# Ppbp – Chemokine subfamily B Cys-X-Cys, Mus musculus

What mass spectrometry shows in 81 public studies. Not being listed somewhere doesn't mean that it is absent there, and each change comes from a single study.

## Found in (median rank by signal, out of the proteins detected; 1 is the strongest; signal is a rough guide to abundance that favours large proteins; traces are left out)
- spleen [#260 of 7900 (4 studies, 31 to 490)]
- lineage-negative bone marrow cells [#220 of 4000 (1 study)]
- CD4+ T cells [#430 of 7100 (3 studies, 270 to 3200)]
- forearm bone [#510 of 6400 (1 study)]
- splenic red pulp macrophages [#520 of 6400 (1 study)]
- blood serum [#170 of 660 (2 studies, 110 to 230)]
- blood plasma [#150 of 440 (7 studies, 57 to 400)]
- femur [#610 of 6200 (1 study)]
- right atrium [#640 of 5500 (1 study)]
- blood plasma (Mus musculus with Candida albicans) [#150 of 300 (1 study)]
- stomach [#770 of 7700 (1 study)]
- calvaria [#660 of 4600 (1 study)]
- lung [#960 of 6300 (7 studies, 200 to 2400)]
- pelvis [#960 of 6100 (1 study)]
- blood basophils [#750 of 3700 (1 study)]
- bone marrow inflammatory monocytes [#1100 of 6700 (1 study)]
- left atrium [#1100 of 5500 (1 study)]
- aorta [#1000 of 4400 (3 studies, 620 to 2000)]
- left ventricle [#1300 of 4900 (2 studies, 930 to 1700)]
- heart [#1300 of 4400 (16 studies, middle half 960 to 1800)]
- right ventricle [#1400 of 5000 (2 studies, 1100 to 1800)]
- thymus [#2100 of 8000 (1 study)]
- brain endothelial cells [#1500 of 3700 (2 studies, 1200 to 1900)]
- preosteoclasts [#2300 of 5600 (1 study)]
- liver [#2500 of 6200 (20 studies, middle half 1700 to 3600)]
- lung neutrophils [#2100 of 3800 (1 study)]
- kidney [#3300 of 7900 (3 studies, 2400 to 7100)]
- skeletal muscle [#2200 of 3300 (2 studies, 1300 to 3200)]
- thoracic aorta [#3700 of 7900 (1 study)]
- pancreas [#3900 of 7900 (1 study)]
- bloodstream-form parasites (Trypanosoma brucei brucei with Mus musculus) [#3600 of 5300 (1 study)]
- glomerulus [#4400 of 7400 (2 studies, 4000 to 4800)]
- gonadal white adipocytes [#4900 of 7600 (1 study)]
- embryonic fibroblasts [#5500 of 9000 (1 study)]
- testis [#5400 of 8600 (1 study)]
- intestine [#5500 of 8000 (1 study)]
- glomeruli [#6300 of 9700 (1 study)]

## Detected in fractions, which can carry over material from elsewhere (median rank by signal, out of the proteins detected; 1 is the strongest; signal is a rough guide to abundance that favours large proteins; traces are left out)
- blood serum, VLDL [#6 of 960 (1 study)]
- blood plasma, extracellular vesicles [#23 of 1500 (1 study)]
- blood serum, LDL [#13 of 400 (1 study)]
- prostate organoids, culture medium [#13 of 310 (1 study)]
- blood serum, chylomicrons [#19 of 320 (1 study)]
- blood serum, HDL [#36 of 610 (1 study)]
- bone marrow neutrophils, neutrophil extracellular traps (Mus musculus with SFTS virus) [#190 of 4200 (1 study)]
- lung, nuclear extract [#290 of 7400 (1 study)]
- bone marrow neutrophils, neutrophil extracellular traps [#280 of 4600 (1 study)]
- gonadal white adipocytes, culture medium [#1900 of 6900 (1 study)]

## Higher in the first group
- spleen of C57BL/6J mice | 4 weeks vs 1 week of age | 2.8x (n=10)
- spleen of C57BL/6J mice | 8 weeks vs 4 weeks of age | 1.5x (n=10)

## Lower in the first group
- splenic follicular B cells from mice, sorted and activated in culture with anti-IgM and IL-4 for 24 h | Myc knockout vs control | 2x (n=3)
- blood plasma of C57BL/6J wild-type mice | Candida albicans infection vs naive, in wild-type mice | 12x (n=6)
- blood plasma of 8-week-old C57BL/6J wild-type mice | yeast infection (72 h) vs naive, in wild-type mice | 12x (n=6)
- blood plasma of C57BL/6 (Black) mice | 5 days after Trypanosoma brucei brucei infection vs before infection, in control Black mice | 14x (n=4)
- blood plasma of haptoglobin-knockout mice | 5 days after Trypanosoma brucei brucei infection vs before infection, in haptoglobin-knockout mice | 23x (n=4)
- medium conditioned for 24 h by gonadal white adipose tissue adipocytes from high-fat-diet-fed mice | medium from Atg7 knockout adipocytes vs medium from wild type adipocytes, both on high-fat diet | 5.2x (n=4)
- liver of C57BL/6J mice | 4 weeks vs 1 week of age | 2.9x (n=10)
- livers of adult female mice after 24 h fasting | hepatocyte Tsc1 knockout vs wild type | 1.5x (n=4)
- livers of adult female mice after 24 h fasting | hepatocyte Tsc1 knockout with RagA GTP vs wild type | 2.3x (n=4)
- lung tissue of mice | bleomycin-induced fibrosis at day 28 vs healthy day 0 | 2.6x (n=4)

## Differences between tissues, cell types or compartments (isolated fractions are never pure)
- Mus musculus nuclear extract | kidney vs liver, ZT4 | 1.7x lower (n=3)
- Mus musculus nuclear extract | kidney vs liver, ZT7 | 2.8x lower (n=3)
- Mus musculus nuclear extract | kidney vs liver, ZT10 | 3.1x lower (n=3)
- Mus musculus nuclear extract | lung vs liver, ZT7 | 34x higher (n=3)
- Mus musculus nuclear extract | lung vs liver, ZT10 | 46x higher (n=3)